== TSSC1 Protein TSSC1 in Homo sapiens ==

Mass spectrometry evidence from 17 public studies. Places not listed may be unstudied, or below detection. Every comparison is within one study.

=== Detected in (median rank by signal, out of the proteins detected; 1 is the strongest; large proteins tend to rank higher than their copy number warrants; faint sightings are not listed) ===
- peripheral blood leukocytes | rank 2100 of 4100 (1 study)
- kidney tubular epithelial cells | rank 3400 of 9200 (1 study)
- prefrontal cortex | rank 3300 of 8500 (1 study)
- T2 cells | rank 2800 of 4700 (1 study)
- iPSC-derived microglia | rank 3300 of 6500 (1 study)
- iPSC-derived astrocytes (Homo sapiens with JC polyomavirus) | rank 3600 of 7600 (1 study)
- BT-20 cells | rank 3900 of 8100 (1 study)
- T-ALL cells | rank 3800 of 7500 (1 study)
- breast tumor | rank 3700 of 6700 (1 study)
- ARPE-19 cells | rank 4200 of 8300 (1 study)
- LM2 cells | rank 4000 of 7400 (1 study)
- HCT116 cells | rank 3600 of 5600 (2 studies, 2700 to 4500)
- MDA-MB-231 cells | rank 4000 of 6600 (1 study)
- MCF7 cells | rank 5000 of 8600 (1 study)
- SUM159PT cells | rank 4700 of 7200 (1 study)
- MDA-MB-468 cells | rank 4600 of 6700 (1 study)

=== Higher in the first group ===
- day 17 of differentiation vs day 0 iPSCs, in human Ff-I01 iPSCs differentiated into hepatocyte-like cells in 2D culture: 2.3× (n=2)
- day 21 of differentiation vs day 0 iPSCs, in human Ff-I01 iPSCs differentiated into hepatocyte-like cells in 2D culture: 2.2× (n=3)

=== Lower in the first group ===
- day 7 of differentiation vs day 0 iPSCs, in human Ff-I01 iPSCs differentiated into hepatocyte-like cells in 2D culture: 1.5× (n=3)

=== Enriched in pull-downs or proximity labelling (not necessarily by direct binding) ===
- BirA-TRIM2 wild type vs BirA alone, no proteasome inhibitor, in streptavidin pull-downs of biotinylated AviTag-ubiquitin from human HEK293T cells co-expressing HA-BirA fusions: 5.7× (n=2)